pyrG, CTP synthase, Staphylococcus aureus

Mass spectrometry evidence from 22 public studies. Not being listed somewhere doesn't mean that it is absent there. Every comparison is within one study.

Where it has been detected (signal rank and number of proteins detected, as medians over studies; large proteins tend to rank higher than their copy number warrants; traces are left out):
  cultured cells | #180 of 1300 (21 studies, middle half 130 to 240)

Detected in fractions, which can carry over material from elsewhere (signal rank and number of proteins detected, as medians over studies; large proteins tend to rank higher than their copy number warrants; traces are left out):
  cultured cells, cell surface | #130 of 750 (1 study)
  cultured cells, culture medium | #200 of 1000 (2 studies, 130 to 270)

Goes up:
  nanopillar surface NW-850-5 vs smooth titanium control surface [Staphylococcus aureus Newman cells recovered from titanium discs after 24 h]: 1.5x (n=3)
  monensin-resistant mutant 2 vs susceptible parent strain [Staphylococcus aureus USA300 JE2 strains grown in Mueller-Hinton broth]: 1.6x (n=2)
  monensin-resistant mutant 3 vs susceptible parent strain [Staphylococcus aureus USA300 JE2 strains grown in Mueller-Hinton broth]: 1.5x (n=2)
  monensin-resistant mutant 4 vs susceptible parent strain [Staphylococcus aureus USA300 JE2 strains grown in Mueller-Hinton broth]: 1.7x (n=2)

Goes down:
  A549 cell infection environment vs TSB medium [ciprofloxacin-resistant Staphylococcus aureus (strain NCTC 8325 background)]: 1.5x (n=3)
  500 µM 2,2-dipyridyl (6 h) vs untreated [Staphylococcus aureus USA300 LAC wild-type cells grown in TSB]: 1.6x (n=3)
  6 h vs 3 h of growth [secreted proteins from Staphylococcus aureus USA300 LAC cultures grown in TSB]: 5.1x (n=4)
  16 h vs 3 h of growth [secreted proteins from Staphylococcus aureus USA300 LAC cultures grown in TSB]: 3x (n=4)
  cefazolin (16 µg/mL) vs untreated [Staphylococcus aureus USA300 JE2 cultures in BHI broth]: 1.8x (n=3)
  growth on bovine serum vs growth on BHI [Staphylococcus aureus JE2 (MRSA) cultures grown on agar]: 1.9x (n=5)
  growth in milk vs growth on BHI [Staphylococcus aureus JE2 (MRSA) cultures grown on agar]: 1.6x (n=5)